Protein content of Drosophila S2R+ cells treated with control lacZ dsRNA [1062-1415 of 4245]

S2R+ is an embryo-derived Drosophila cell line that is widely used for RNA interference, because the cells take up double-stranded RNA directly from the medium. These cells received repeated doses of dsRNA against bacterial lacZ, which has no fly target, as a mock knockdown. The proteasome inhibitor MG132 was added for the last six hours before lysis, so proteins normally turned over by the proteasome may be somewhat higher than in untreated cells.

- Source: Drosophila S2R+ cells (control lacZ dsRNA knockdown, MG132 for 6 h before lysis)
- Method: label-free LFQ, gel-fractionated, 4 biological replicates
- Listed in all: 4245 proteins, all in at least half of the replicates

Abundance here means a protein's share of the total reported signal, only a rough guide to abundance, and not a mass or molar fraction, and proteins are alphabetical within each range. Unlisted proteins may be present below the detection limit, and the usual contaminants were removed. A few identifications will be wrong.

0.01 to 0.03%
gene	protein
26-29-p	26-29kD-proteinase
Abp1	Drebrin-like protein
Acat1	Acetyl-CoA acetyltransferase 1, isoform A
Ack-like	Activated Cdc42 kinase-like
Act5C	Actin-5C
Actn	Alpha-actinin, sarcomeric
Adi1	Acireductone dioxygenase
Akt	RAC serine/threonine-protein kinase
Alg-2	Apoptosis-linked gene-2
Alg11	GDP-Man:Man(3)GlcNAc(2)-PP-Dol alpha-1,2-mannosyltransferase
alpha-Man-Ia	Mannosyl-oligosaccharide alpha-1,2-mannosidase IA
alphaSnap	Alpha-soluble NSF attachment protein
Ankle2	Ankyrin repeat and LEM domain-containing protein 2 homolog
AOX1	Aldehyde oxidase 1
aPKC	Atypical protein kinase C
Arl2	ADP-ribosylation factor-like protein 2
Arpc5	Actin-related protein 2/3 complex subunit 5
Atg3	Autophagy-related protein 3
ATPsynD	ATP synthase subunit d, mitochondrial
Atx2	Ataxin-2 homolog
aux	Auxilin, isoform C
Bap60	Brahma-associated protein of 60 kDa
BcDNA.LD23634	BcDNA.LD23634
Bdbt	Protein Bride of doubletime
beg	Probable malonyl-CoA-acyl carrier protein transacylase, mitochondrial
BEST:CK01296	CG5885, isoform A
BEST:LD29996	GH21273p
betaTub97EF	Beta-Tubulin at 97EF, isoform C
brn	Beta-1,3-galactosyltransferase brn
Bub3	Bub3, isoform A
c12.2	C12.2, isoform A
ca	Claret, isoform A
Cap-G	Chromosome associated protein G, isoform F
casp	Caspar, isoform C
Cdc42	Cdc42 homolog
CG10802	Uncharacterized protein, isoform B
CG11577	Canopy b
CG11857	Uncharacterized protein, isoform C
CG12909	CG12909 protein
CG13096	Ribosomal L1 domain-containing protein CG13096
cg1316	RE70333p
CG13372	LD21943p
CG13926	Protein OPI10 homolog
CG1513-RA	Oxysterol-binding protein
CG17556-RA	CG3678, isoform A
CG1983	CG1983, isoform A
CG2159	GH16843p
CG2246-RB	CG2246, isoform D
CG2469	CG2469, isoform A
CG2990-RB	CG2990, isoform B
CG3164	CG3164, isoform B
CG3209-RA	CG3209, isoform E
CG32281	tRNA (guanine(37)-N(1))-methyltransferase
CG32486	Zinc finger TRAF-type-containing protein 1 homolog
CG34408-RA	Uncharacterized protein, isoform D
CG3605	CG3605, isoform A
CG41099	Uncharacterized protein, isoform B
CG42813	Uridine diphosphate glucose pyrophosphatase NUDT14
CG4300	CG4300, isoform B
CG5033	Ribosome biogenesis protein BOP1 homolog
CG5044-RB	3-hydroxyisobutyryl-CoA hydrolase, mitochondrial
CG5045	ATP-dependent Clp protease proteolytic subunit
CG5521	Probable Rho GTPase-activating protein CG5521
CG5641	Interleukin enhancer-binding factor 2 homolog
CG6724	Ribosome biogenesis protein WDR12 homolog
CG6841	CG6841, isoform A
CG7090	FI06485p
CG7272	Sugar transporter SWEET
CG7441-RA	CG7441, isoform A
CG7483	Eukaryotic initiation factor 4A-III
CG7519	CG7519, isoform A
CG7556	CG7556, isoform A
CG7611	WD repeat-containing protein 26 homolog
CG7737	CG7737, isoform A
CG8306	Putative fatty acyl-CoA reductase CG8306
CG8331-RB	Receptor expression-enhancing protein
CG8635	Zinc finger CCCH domain-containing protein 15 homolog
CG9135	CG9135 protein
CG9153-RB	CG9153, isoform A
CG9248	CG9248, isoform A
CG9588	26S proteasome non-ATPase regulatory subunit 9
CG9705	Cold shock domain-containing protein CG9705
CG9947-RA	CG9947, isoform A
Chro	Chromator, isoform A
CIAPIN1	Anamorsin homolog
CkIalpha	Casein kinase I isoform alpha
cmet	CENP-meta, isoform F
cni	Protein cornichon
Cog3	Conserved oligomeric Golgi complex subunit 3
Coq6	Ubiquinone biosynthesis monooxygenase COQ6, mitochondrial
coro	Coronin
Cp190	Centrosome-associated zinc finger protein Cp190
Cpsf100	Probable cleavage and polyadenylation specificity factor subunit 2
CSN3	COP9 signalosome complex subunit 3
CSN5	COP9 signalosome complex subunit 5
Cul1	Cullin homolog 1
Cyt-b5	Cytochrome b5
Cyt-c1	Cytochrome c1, isoform A
dalao	Brahma associated protein 111kD
Dap160	Dynamin associated protein 160, isoform H
Dcps	m7GpppX diphosphatase
Dg	Dystroglycan type I
Dgp-1	Dgp-1, isoform A
dia	Protein diaphanous
Dip-C	Dipeptidase C, isoform A
dj-1beta	Protein dj-1beta
Dlic	Dynein light intermediate chain, isoform A
Dmel\CG10333	Probable ATP-dependent RNA helicase DDX23
Dmel\CG11444	GM14292p
Dmel\CG11771	LD37516p
Dmel\CG11961	FXNA-like protease
Dmel\CG1309	GH07444p
Dmel\CG15784	IP13321p
Dmel\CG31370	IP10876p
Dmel\CG3356	Ubiquitin-protein ligase E3C
Dmel\CG3520	FI21439p1
Dmel\CG3663	Isochorismatase domain-containing protein 1
Dmel\CG4872	Ketimine reductase mu-crystallin
Dmel\CG5377	FI07666p
Dmel\CG5958	MIP26555p1
Dmel\CG6195	AT06125p
Dmel\CG7600	Protein FAM91A1
Dmel\CG8043	GH14121p
dMEMO	Protein MEMO1
DmRH27	ATP-dependent RNA helicase DDX42
dor	Vacuolar protein sorting-associated protein 18 homolog
dos	Protein daughter of sevenless
Dph2	2-(3-amino-3-carboxypropyl)histidine synthase subunit 2
Dph5	diphthine methyl ester synthase
Dpm1	Dolichol-phosphate mannosyltransferase subunit 1
Dscam1	Cell adhesion molecule Dscam1
eca	Transmembrane emp24 domain-containing protein eca
eIF2B-beta	EG:100G10.3 protein
eIF4E1	Eukaryotic translation initiation factor 4E1
EloB	Elongin B
Elp2	Elongator complex protein 2
Elp4	Elongator complex protein 4
Elys	Protein ELYS homolog
Ero1L	Ero1-like protein
fand	Pre-mRNA-splicing factor syf1 homolog
fbl	Fumble, isoform B
fliI	Protein flightless-1
flw	Serine/threonine-protein phosphatase beta isoform
fry	Protein furry
g	AP-3 complex subunit delta
gammaSnap1	Gamma-soluble NSF attachment protein
GCS2beta	Glucosidase 2 beta subunit, isoform A
gek	Serine/threonine-protein kinase Genghis Khan
gfzf	GST-containing FLYWCH zinc-finger protein
Girdin	Girdin, isoform B
Glys	Glycogen [starch] synthase
Gmd	GDP-mannose 4,6 dehydratase
GstO1	Glutathione S transferase O1
HBS1	Protein HBS1
Hcf	Host cell factor
Heatr1	HEAT repeat-containing protein 1 homolog
Hel89B	Helicase 89B, isoform B
hfp	Poly(U)-binding-splicing factor hfp
Hibadh	3-hydroxyisobutyrate dehydrogenase, mitochondrial
His2A	Histone H2A
His2Av	Histone H2A.v
His2B	Histone H2B
HmgZ	High mobility group protein Z
hob	Protein hobbit
hook	Protein hook
how	Protein held out wings
HP1b	FI06908p
Hrd3	HMG-coA reductase degradation 3, isoform A
HSP20	NudC domain-containing protein 1
htt	Huntingtin, isoform A
ics	Icarus, isoform A
ifc	Sphingolipid delta(4)-desaturase DES1
Ifrd1	Interferon-related developmental regulator 1
Ilk	Integrin linked kinase, isoform A
Impbeta11	Importin beta11
ImpL2	Neural/ectodermal development factor IMP-L2
IntS1	Integrator complex subunit 1
IntS3	Integrator complex subunit 3
Irp-1A	Aconitate hydratase
Jra	Transcription factor Jra
krz	Kurtz arrestin
kuk	Kugelkern, isoform A
l(1)G0289	LD40707p
l(2)06496	CG9893 protein
l(2)gd1	Coiled-coil and C2 domain-containing protein 1-like
Larp4B	La-related protein Larp4B
lic	Licorne
lincRNA.1023	FI02109p
LRR	Leucine-rich repeat, isoform C
LSm3	U6 snRNA-associated Sm-like protein LSm3
lwr	SUMO-conjugating enzyme
mad2	Mitotic spindle assembly checkpoint protein MAD2A
mago	Protein mago nashi
MAPk-Ak2	MAP kinase-activated protein kinase 2
Marc	FI02892p
mbf1	Multiprotein Bridging Factor 1
MCTS1	Malignant T-cell-amplified sequence 1 homolog
MED23	Mediator of RNA polymerase II transcription subunit 23
Mekk1	Mekk1, isoform B
MESR6	LD22716p
Mettl1	tRNA (guanine-N(7)-)-methyltransferase
mle	Dosage compensation regulator mle
mora	Cysteine and histidine-rich domain-containing protein morgana
mre11	Endo/exonuclease Mre11
Mrp4	Multidrug resistance protein 4 ortholog
Mtch	LD43650p
mtd	Oxidation resistance protein 1
ND-75	NADH-ubiquinone oxidoreductase 75 kDa subunit, mitochondrial
Nedd4	E3 ubiquitin-protein ligase Nedd-4
nero	Deoxyhypusine hydroxylase
nes	Lysophospholipid acyltransferase 5
nesd	Protein nessun dorma
Nipsnap	Protein NipSnap
Nmda1	GH12715p
NO66	Bifunctional lysine-specific demethylase and histidyl-hydroxylase NO66
nonC	Serine/threonine-protein kinase Smg1
Not3	CCR4-NOT transcription complex subunit 3
Npl4	Nuclear protein localization protein 4 homolog
Nsf2	Vesicle-fusing ATPase 2
nst	Phosphoacetylglucosamine mutase
Ntf-2	NTF2-related export protein
Nup107	Nuclear pore complex protein Nup107
Nup58	Nuclear pore complex protein Nup58
obe	Obelus
Osbp	Oxysterol-binding protein
p115	General vesicular transport factor p115
p38b	Mitogen-activated protein kinase p38b
Paf-AHalpha	Platelet-activating factor acetylhydrolase IB subunit beta homolog
Pak3	non-specific serine/threonine protein kinase
Pcd	Pterin-4-alpha-carbinolamine dehydratase
pch2	LD24646p
pcm	5'-3' exoribonuclease 1
pds5	Pds5, isoform A
pea	ATP-dependent RNA helicase DHX8
Pect	ethanolamine-phosphate cytidylyltransferase
Pepck1	Phosphoenolpyruvate carboxykinase [GTP]
Pex14	Peroxin 14
Pex19	Peroxin 19, isoform A
Pfdn4	Probable prefoldin subunit 4
Pgant7	N-acetylgalactosaminyltransferase 7
Pgm1	Phosphoglucomutase 1
Pi3K68D	LD28067p
PI4KIIIalpha	Phosphatidylinositol 4-kinase III alpha, isoform C
PIG-S	Phosphatidylinositol glycan anchor biosynthesis, class S ortholog
pit	Probable ATP-dependent RNA helicase pitchoune
Pkn	Serine/threonine-protein kinase N
PolD1	DNA polymerase delta catalytic subunit
PP2A-B	PP2A-B, isoform C
Pp2B-14D	Serine/threonine-protein phosphatase 2B catalytic subunit 2
Pp4-19C	Serine/threonine-protein phosphatase 4 catalytic subunit
Prosbeta1	Proteasome subunit beta type
Prosbeta5	Proteasome subunit beta type
ps	RNA-binding protein Pasilla
Psat	Phosphoserine aminotransferase
Psi	LD35640p
puml	1-acylglycerol-3-phosphate O-acyltransferase ABHD5
pyd3	Beta-alanine synthase
Q9W111	Epidermal growth factor receptor pathway substrate clone 15, isoform A
Rab3-GAP	Rab3 GTPase-activating protein non-catalytic subunit
Rab5	Ras-related protein Rab5
Rab8	LD44762p
RabGGTa	Geranylgeranyl transferase type-2 subunit alpha
Rac1	Ras-related protein Rac1
RAF2	LD37257p
Rala	Ras-related protein Ral-a
Ranbp16	Ran-binding protein 16
Ranbp21	LD26789p
RanBP3	Ran binding protein 3, isoform B
ras	Inosine-5'-monophosphate dehydrogenase
Ras64B	Ras-like protein 2
Ras85D	Ras-like protein 1
Rat1	5'-3' exoribonuclease 2 homolog
rb	AP-3 complex subunit beta
Rcd5	GH01794p
Rep	Rab proteins geranylgeranyltransferase component A
RfC38	Replication factor C 38kD subunit, isoform A
RfC4	Replication factor C subunit 2
RFeSP	Cytochrome b-c1 complex subunit Rieske, mitochondrial
RhoGAPp190	Rho GTPase-activating protein 190
rig	Gem-associated protein 5
Rip11	Rab11 interacting protein, isoform D
RNaseZ	Ribonuclease Z, mitochondrial
RPA3	GEO08380p1
RpS10a	Small ribosomal subunit protein eS10A
Rrp40	Exosome complex component RRP40
SA1	LD34181p
Sac1	Phosphatidylinositol-3-phosphatase SAC1
Saf-B	Scaffold attachment factor B, isoform B
Sap47	Synapse-associated protein of 47 kDa
Scamp	Secretory carrier-associated membrane protein
Sccpdh1	AT14148p
SdhB	Succinate dehydrogenase [ubiquinone] iron-sulfur subunit, mitochondrial
Sec16	Sec16 ortholog, isoform E
Sec22	EG:34F3.8 protein
Sec3	Exocyst complex component 1
Sec71	LD29171p
Sec8	Exocyst complex component 4
sel	Protein seele
SelT	Thioredoxin reductase-like selenoprotein T homolog CG3887
Shark	Tyrosine-protein kinase Shark
Shc	DShc protein
sip2	LD08056p
Slh	Protein sly1 homolog
SMC1	Structural maintenance of chromosomes protein
SmE	Probable small nuclear ribonucleoprotein E
Smg5	LD36341p
SNF4Agamma	LD22662p
Snx6	Sorting nexin
spel1	DNA mismatch repair protein spellchecker 1
Spn55B	SD11922p
Spt-I	Serine palmitoyltransferase 1
Srlp	LP03547p
Srp54k	Signal recognition particle 54 kDa protein
Srp72	Signal recognition particle subunit SRP72
SrpRalpha	Signal recognition particle receptor subunit alpha homolog
Stim	Stromal interaction molecule homolog
Strip	AT20596p
sturkopf	Lipid droplet-associated hydrolase
sud1	Prolyl 3-hydroxylase sudestada1
svr	Carboxypeptidase D
Swip-1	EF-hand domain-containing protein D2 homolog
Tap42	LD07294p
Ten-m	Teneurin-m
Tina-1	Troponin C-akin-1 protein
tlk	Tousled-like kinase, isoform I
TM9SF3	Transmembrane 9 superfamily member
TM9SF4	Transmembrane 9 superfamily member
Tnpo	Transportin-1
Tom70	FI03495p
Torsin	Torsin-like protein
Trax	FI16517p1
Tsr1	Pre-rRNA-processing protein TSR1 homolog
tst	LD23303p
tud	Protein tudor
twf	Twinfilin
tyf	Twenty-four, isoform B
U4-U6-60K	SD09427p
Uck	Uridine-cytidine kinase
Ufd4	E3 ubiquitin-protein ligase Ufd4
Ufl1	E3 UFM1-protein ligase 1 homolog
Ugt302C1	GM04645p
Usp10	ubiquitinyl hydrolase 1
Usp32	Ubiquitin carboxyl-terminal hydrolase 32
Usp39	Ubiquitin carboxyl-terminal hydrolase 39
vap	GH13542p
Vha100-2	V-type proton ATPase subunit a
Vha14-1	V-type proton ATPase subunit F 1
Vha16-1	V-type proton ATPase 16 kDa proteolipid subunit c
vir	Protein virilizer
Vps37B	LD45836p
wol	Dolichyl-phosphate beta-glucosyltransferase
wuho	tRNA (guanine-N(7)-)-methyltransferase non-catalytic subunit wuho
yps	LD37574p
Zn72D	Zinc-finger protein at 72D, isoform B